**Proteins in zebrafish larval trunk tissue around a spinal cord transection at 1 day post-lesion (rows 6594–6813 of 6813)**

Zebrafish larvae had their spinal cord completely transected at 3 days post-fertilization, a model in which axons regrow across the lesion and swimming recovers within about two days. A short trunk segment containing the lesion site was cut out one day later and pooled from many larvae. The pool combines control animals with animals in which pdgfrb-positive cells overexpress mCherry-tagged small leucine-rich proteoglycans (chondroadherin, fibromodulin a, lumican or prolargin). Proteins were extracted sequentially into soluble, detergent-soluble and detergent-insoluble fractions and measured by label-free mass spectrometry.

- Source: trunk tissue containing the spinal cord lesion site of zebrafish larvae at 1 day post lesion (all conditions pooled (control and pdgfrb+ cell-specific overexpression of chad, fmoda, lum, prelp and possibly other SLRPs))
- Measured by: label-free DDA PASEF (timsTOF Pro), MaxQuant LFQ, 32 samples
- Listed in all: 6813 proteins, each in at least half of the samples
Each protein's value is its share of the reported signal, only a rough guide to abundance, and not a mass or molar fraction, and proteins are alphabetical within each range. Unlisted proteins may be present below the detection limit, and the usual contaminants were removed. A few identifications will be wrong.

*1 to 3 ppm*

| Gene | Accession | Protein |
| --- | --- | --- |
| A0A2R8QR37 | A0A2R8QR37 | Adaptin_N domain-containing protein |
| abca5 | F1QEL5 | ATP-binding cassette, sub-family A (ABC1), member 5 |
| ablim3 | B7ZVF6 | Actin-binding LIM protein family, member 3 |
| alg14 | A0A0R4I9X0 | ALG14 UDP-N-acetylglucosaminyltransferase subunit |
| als2b | F8W4K3 | Alsin Rho guanine nucleotide exchange factor ALS2 b |
| anapc2 | A0A0R4ISV4 | Anaphase-promoting complex subunit 2 |
| angptl4 | F1QVU9 | ANGPTL4 C-terminal chain |
| ankle2 | A2CEB2 | Ankle2 protein |
| ankrd54 | Q6DGX3 | Ankyrin repeat domain-containing protein 54 |
| apof | E7F8N0 | Apolipoprotein F |
| appb | B0V0E5 | Amyloid-beta A4 protein |
| arhgef12a | A0A2R8QD00 | Rho guanine nucleotide exchange factor (GEF) 12a |
| asap3 | Q4V9A3 | ArfGAP with SH3 domain, ankyrin repeat and PH domain 3 |
| atp2b3b | B2CZC0 | Calcium-transporting ATPase |
| bnip1b | A0A0R4IG59 | BCL2-interacting protein 1b |
| bub1ba | F1Q636 | BUB1 mitotic checkpoint serine/threonine kinase Ba |
| BX571714.2 | E7EY00 | Si:dkey-16l2.16 |
| CABZ01087670.1 | E7F4G5 | DEAQ box RNA-dependent ATPase 1 |
| camkk1a | Q58EH5 | Calcium/calmodulin-dependent protein kinase kinase 1, alpha a |
| casp7 | U3JAP7 | Caspase 7, apoptosis-related cysteine peptidase |
| cbsa | A9JT04 | Cystathionine beta-synthase |
| ccdc80l2 | E9QF62 | Coiled-coil domain-containing 80-like 2 |
| ccndbp1 | A3KNI7 | Cyclin-D1-binding protein 1 homolog |
| ccnt2b | Q802D2 | Cyclin T2b |
| cds1 | A0A2R8RI42 | Phosphatidate cytidylyltransferase |
| celsr1a | F1R9W4 | Cadherin EGF LAG seven-pass G-type receptor 1a |
| clptm1l | Q6DHU1 | Lipid scramblase CLPTM1L |
| cnot3b | Q1LUD8 | CCR4-NOT transcription complex, subunit 3b |
| cry3 | Q7ZU53 | Cryptochrome 3 |
| ctu1 | Q803X1 | Cytoplasmic tRNA 2-thiolation protein 1 |
| CU928070.1 | E7F258 | 15-hydroxyprostaglandin dehydrogenase |
| cubn | A0A0R4IIW6 | Cubilin |
| dalrd3 | A0JML8 | DALR anticodon-binding domain-containing protein 3 |
| dcaf8 | F1QF18 | DDB1 and CUL4-associated factor 8 |
| dcun1d1 | A0A0R4IBL4 | DCN1-like protein |
| ddhd2 | F1Q9C9 | DDHD domain-containing 2 |
| dhrs7b | Q566S6 | Dehydrogenase/reductase SDR family member 7B |
| dhx36 | A0A0R4IS12 | DEAH (Asp-Glu-Ala-His) box polypeptide 36 |
| dhx40 | E7F7R7 | RNA helicase |
| dhx57 | F1QCB1 | DEAH (Asp-Glu-Ala-Asp/His) box polypeptide 57 |
| dnajb2 | E9QH24 | DnaJ heat shock protein family (Hsp40) member B2 |
| dok1a | F6P620 | Docking protein 1a |
| dpf2 | A5PF46 | D4, zinc and double PHD fingers family 2 |
| dus1l | B0S7L0 | Dihydrouridine synthase 1-like (S. cerevisiae) |
| echdc3 | A0PJR5 | Enoyl-CoA hydratase domain-containing protein 3, mitochondrial |
| ehbp1 | X1WCN4 | EH domain-binding protein 1 |
| ehmt1a | Q6ZM72 | Euchromatic histone-lysine N-methyltransferase 1a |
| eif4enif1 | E7FDR0 | Eukaryotic translation initiation factor 4E nuclear import factor 1 |
| emid1 | A0A286Y830 | EMI domain-containing 1 |
| enc2 | A0A0G2KCH4 | Ectoderm-neural cortex protein 2 |
| epb41l3a | Q68EI5 | Erythrocyte membrane protein band 4.1-like 3a |
| ercc4 | F1QK90 | Excision repair cross-complementation group 4 |
| extl3 | Q5U7D2 | Exostoses (Multiple)-like 3 |
| F1QCJ6 | F1QCJ6 | EBP50_C domain-containing protein |
| f5 | B7ZVT7 | Coagulation factor V |
| fkbp10a | A0A0R4IBI6 | Peptidylprolyl isomerase |
| frmd4a | A2CGB3 | FERM domain-containing protein 4A |
| frmd6 | B8JJL6 | FERM domain-containing 6 |
| fut8a | F1QW63 | Alpha-(1,6)-fucosyltransferase |
| gab1 | F6NTT0 | GRB2-associated-binding protein 1 |
| garem1 | Q7ZVU1 | GRB2-associated and regulator of MAPK protein 1 |
| gcshb | Q6DGX4 | Glycine cleavage system H protein |
| gda | A2BG14 | Guanine deaminase |
| gdpgp1 | Q08CA1 | GDP-D-glucose phosphorylase 1 |
| ggctb | F1QV19 | Gamma-glutamylcyclotransferase |
| gins2 | Q4VBJ6 | DNA replication complex GINS protein PSF2 |
| gins4 | A0A2R8Q9M1 | DNA replication complex GINS protein SLD5 |
| gng7 | Q6DGZ5 | Guanine nucleotide-binding protein subunit gamma |
| golga1 | A0A2R8RQ00 | Golgin A1 |
| gpsm2l | Q5XIZ8 | G protein-signaling modulator 2,-like |
| gsto1 | F1QN72 | Glutathione-dependent dehydroascorbate reductase |
| gtf2h4 | Q1LWR3 | General transcription factor IIH subunit 4 |
| ibtk | A0A286YAJ6 | Inhibitor of Bruton agammaglobulinemia tyrosine kinase |
| ifrd1 | Q1LUD0 | Interferon-related developmental regulator 1 |
| ift46 | A7MBP4 | Intraflagellar transport protein 46 homolog |
| igsf3 | M9MMA4 | Immunoglobulin superfamily, member 3 |
| inpp5jb | E9QIJ6 | Inositol-polyphosphate 5-phosphatase |
| jmy | Q6NVC9 | Junction-mediating and -regulatory protein |
| kat2a/kat2b | A0A0R4IXF6 | Histone acetyltransferase KAT2A |
| kat5a | B0R0X6 | Histone acetyltransferase |
| kbtbd4 | Q1LUF9 | Kelch repeat and BTB (POZ) domain-containing 4 |
| kctd12.1 | Q804Q4 | Leftover |
| kctd9b | A8DZF0 | Potassium channel tetramerization domain-containing 9b |
| khnyn | F1QVW5 | KH and NYN domain-containing |
| kifap3a | B8JM83 | Kinesin-associated protein 3a |
| ksr1b | X1WCR6 | Kinase suppressor of ras 1b |
| letmd1 | B3DJY5 | LETM1 domain-containing 1 |
| lgals3bpb | Q6NY73 | Galectin-3-binding protein B |
| lin37 | X1WBP5 | Lin-37 DREAM MuvB core complex component |
| lnx2b | A4VCF7 | Ligand of numb-protein X 2b |
| LOC100534896 | F1RDT5 | CDP-diacylglycerol--glycerol-3-phosphate 3-phosphatidyltransferase |
| LOC101883572 | F1RDE1 | Si:dkeyp-68b7.12 |
| LOC110437745 | A0A0H2UKT0 | E3 ubiquitin-protein ligase TRIM11 |
| LOC559690 | E7F7Y0 | Arf-GAP with Rho-GAP domain, ANK repeat and PH domain-containing protein 2 |
| LOC560627 | A0A2R8Q9N2 | Cytosolic 5'-nucleotidase 1A |
| LOC566565 | E7F5M3 | Methionine--tRNA ligase |
| lpl | F1QHK8 | Lipoprotein lipase |
| lrrfip1b | F6P6M7 | Leucine-rich repeat (in FLII)-interacting protein 1b |
| lyst | B7ZCY9 | Lysosomal-trafficking regulator |
| manba | F1QSS4 | Beta-mannosidase |
| map1sb | B0S6B4 | Microtubule-associated protein 1Sb |
| map4k3a | E7F7S9 | Mitogen-activated protein kinase kinase kinase kinase 3 |
| marcksb | F6NXD5 | Myristoylated alanine-rich protein kinase C substrate b |
| mctp2a | F1R4M9 | Multiple C2 domains, transmembrane 2a |
| mea1 | B8A557 | Male-enhanced antigen 1 |
| med20 | Q6DBX1 | Mediator of RNA polymerase II transcription subunit 20 |
| mon1bb | E7EY38 | Vacuolar fusion protein MON1 homolog |
| mrm3a | Q566V3 | rRNA methyltransferase 3A, mitochondrial |
| mterf2 | F1QQB3 | Mitochondrial transcription termination factor 2 |
| mtfr1l | Q7T3E8 | Mitochondrial fission regulator 1-like |
| mtg1 | B7ZV49 | Mitochondrial ribosome-associated GTPase 1 |
| mvk | A2BGN1 | Mevalonate kinase |
| mylk4a | E7FFC0 | Myosin light chain kinase family, member 4a |
| nadkb | F1R2B0 | NAD(+) kinase |
| nbn | Q5I2W8 | Nibrin |
| ncaph2 | Q5RH01 | Condensin-2 complex subunit H2 |
| nedd1 | F1QAL1 | NEDD1 gamma-tubulin ring complex targeting factor |
| nhej1 | Q6NV18 | Non-homologous end-joining factor 1 |
| nkrf | A0A0R4IUL8 | NFKB-repressing factor |
| nme8 | A4IG45 | NME/NM23 family member 8 |
| nsmce1 | Q6DGT7 | Non-structural maintenance of chromosomes element 1 homolog |
| nsrp1 | Q568R1 | Nuclear speckle splicing regulatory protein 1 |
| ntpcr | B8K0C4 | Nucleoside-triphosphatase, cancer-related |
| parp14rs1 | B0UYL3 | Poly [ADP-ribose] polymerase |
| pdk2b | F1Q8X6 | Protein-serine/threonine kinase |
| pdxp | B3DI21 | Pyridoxal (pyridoxine, vitamin B6) phosphatase |
| peli2 | Q6DHJ8 | Pellino E3 ubiquitin protein ligase family member 2 |
| phax | F1QHC5 | Phosphorylated adapter RNA export protein |
| pitpnm3 | E7F006 | PITPNM family member 3 |
| pkhd1l1 | F1QEG5 | Polycystic kidney and hepatic disease 1 (autosomal recessive)-like 1 |
| plcl2 | E7F5P3 | Phosphoinositide phospholipase C |
| plekha1b | A0A0R4I9G1 | Pleckstrin homology domain-containing, family A (phosphoinositide-binding-specific) member 1b |
| plekha8 | Q5U3N0 | Pleckstrin homology domain-containing family A member 8 |
| podxl | Q5RHU2 | Podocalyxin |
| polr2k | F1RDV9 | RNA polymerase II, I and III subunit K |
| pomgnt2 | Q5NDE5 | Protein O-linked-mannose beta-1,4-N-acetylglucosaminyltransferase 2 |
| popdc3 | F1R6V1 | Popeye domain-containing 3 |
| ppp2r3c | Q803V3 | Serine/threonine-protein phosphatase 2A regulatory subunit B'' subunit gamma |
| prex1 | F1R6J2 | Phosphatidylinositol-3,4,5-trisphosphate-dependent Rac exchange factor 1 |
| prr12a | A0A0R4IRJ4 | Proline-rich 12a |
| psd3l | A0A2R8QMC5 | Pleckstrin and Sec7 domain-containing 3,-like |
| pxmp2 | Q66HU7 | Peroxisomal membrane protein 2 |
| rasal3 | E7FDZ7 | RAS protein activator-like 3 |
| rbck1 | Q6GMF9 | RanBP-type and C3HC4-type zinc finger-containing protein 1 |
| rdh12l | F1Q4M2 | Retinol dehydrogenase 12,-like |
| rgs12b | Q6T9C3 | RGS12TS |
| rgs18 | Q08BE2 | Regulator of G protein-signaling 18 |
| rnasen | F1QKS5 | Drosha ribonuclease III |
| sash1a | Q5TZ33 | SAM and SH3 domain-containing 1a |
| scg3 | A3KQQ9 | Secretogranin-3 |
| scyl3 | Q5RI03 | SCY1-like, kinase-like 3 |
| selenoo1 | Q1LVN8 | Protein adenylyltransferase SelO-1, mitochondrial |
| sfswap | F1Q5L3 | Splicing factor SWAP |
| sgk1 | Q7ZTW4 | Serine/threonine-protein kinase Sgk1 |
| si:ch211-138a11.5 | F1QKD7 | N-acetyltransferase 16,-like |
| si:ch211-207d6.2 | F1QUM1 | Si:ch211-207d6.2 |
| si:ch211-208h7.4 | F1R1G3 | Transmembrane 131-like |
| si:ch211-255p10.3 | R4GF18 |  |
| si:ch73-383g2.1 | X1WGK7 |  |
| si:dkey-100n23.3 | F1Q9H5 | Si:dkey-100n23.3 |
| si:dkey-156k2.3 | H0WFD4 | Si:dkey-156k2.3 |
| si:dkey-24l11.2 | A0A2R8Q6F6 | Si:dkey-24l11.2 |
| si:dkey-275b16.2 | B8JJQ4 | Si:dkey-275b16.2 |
| si:dkey-7i4.24 | X1WCG6 | Si:dkey-7i4.24 |
| si:dkeyp-69c1.6 | F1QH05 | BUD13 homolog |
| sidt2 | F1RBH4 | SID1 transmembrane family, member 2 |
| sirt1 | E7F8W3 | Sirtuin 1 |
| sirt4 | F1QHM6 | Sirtuin 4 |
| slc1a5 | A0A2R8Q9N5 | Amino acid transporter |
| slc25a22 | Q7ZTT6 | Solute carrier family 25 (Mitochondrial carrier: glutamate), member 22 |
| slc37a4b | F1QPV0 | Solute carrier family 37 member 4b |
| smarcd2 | E7EYW7 | SWI/SNF-related, matrix-associated, actin-dependent regulator of chromatin, subfamily d, member 2 |
| snupn | Q6P5J9 | Snurportin-1 |
| snx8a | F6NGW9 | Sorting nexin 8a |
| sp1 | F1QW97 | Sp1 transcription factor |
| stim1b | F1R6G6 | Stromal interaction molecule 1b |
| stxbp6 | Q6IQP2 | Syntaxin-binding protein 6 (amisyn) |
| sult3st1 | F1QPA8 | Sulfotransferase |
| surf6 | Q6DRK9 | Kynurenine aminotransferase 1 |
| suz12a | Q6DC03 | Polycomb protein suz12-A |
| sybl1 | Q7ZUI1 | Synaptobrevin-like 1 |
| taf8 | Q6P0T2 | Transcription initiation factor TFIID subunit 8 |
| tdo2a | A7MBU6 | Tryptophan 2,3-dioxygenase A |
| timmdc1 | Q568N3 | Complex I assembly factor TIMMDC1, mitochondrial |
| tmpoa | Q5RGX2 | Thymopoietin a |
| tnfaip6 | B0UY56 | Tumor necrosis factor, alpha-induced protein 6 |
| tnfaip8l3 | Q7T3D0 | Tumor necrosis factor alpha-induced protein 8-like protein 3 |
| topbp1 | F1R135 | DNA topoisomerase II-binding protein 1 |
| traf3ip2l | X1WEU6 | TRAF3-interacting protein 2-like |
| traf6 | Q6IWL4 | TNF receptor-associated factor 6 |
| trappc1 | F1QJL7 | Trafficking protein particle complex subunit |
| trip4 | A0A0R4IR18 | Thyroid hormone receptor interactor 4 |
| trit1 | Q1LWL7 | Si:ch211-194e15.1 protein |
| trmt13 | Q58EK9 | tRNA:m(4)X modification enzyme TRM13 |
| ttc14 | F1QYV0 | Tetratricopeptide repeat domain 14 |
| ttc39b | A0A0G2L969 | Tetratricopeptide repeat protein 39B |
| usp22 | A6H8I0 | Ubiquitin carboxyl-terminal hydrolase 22 |
| usp3 | X1WG21 | Ubiquitin carboxyl-terminal hydrolase |
| usp32 | E7FCR5 | Ubiquitinyl hydrolase 1 |
| usp40 | F1Q7D2 | Ubiquitin-specific peptidase 40 |
| vipas39 | Q5TYV4 | Spermatogenesis-defective protein 39 homolog |
| vps52 | A0A0R4IY52 | Vacuolar protein sorting-associated protein 52 homolog |
| washc1 | A4IG59 | WASH complex subunit 1 |
| wdr13 | B0R1B2 | WD repeat domain 13 |
| wdr73 | Q567G2 | Integrator complex assembly factor WDR73 |
| wrn | A0A0R4IT14 | DNA helicase |
| xylb | F1R3W7 | Xylulose kinase |
| zgc:162613 | F1QF25 | Zgc:162613 |
| znf277 | F8W3G1 | Zinc finger protein 277 |
| znf330 | B8A6H6 | Nucleolar autoantigen 36 |
| znf362a | A0JMM0 | Zgc:153976 |
| znf703 | Q90ZE2 | Zinc finger protein 703 |
| zswim8 | B8A5T6 | Zinc finger, SWIM-type-containing 8 |

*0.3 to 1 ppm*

| Gene | Protein id | Protein |
| --- | --- | --- |
| CABZ01002626.1 | E7F2I2 | XPG_I_2 domain-containing protein |
| cdc123 | Q6PC40 | Translation initiation factor eIF2 assembly protein |
| cwf19l2 | Q3LSS0 | CWF19-like protein 2 |
| gga3b | A0A2R8RKX3 | Golgi-associated, gamma adaptin ear-containing, ARF-binding protein 3b |
| mif4gda/mif4gdb | B0UXU6 | MIF4G domain-containing protein A |
| zfp36l1a | F1RCP3 | Zinc finger protein 36, C3H type-like 1a |
| zgc:114119 | Q4V8V8 | Mediator complex subunit 30 |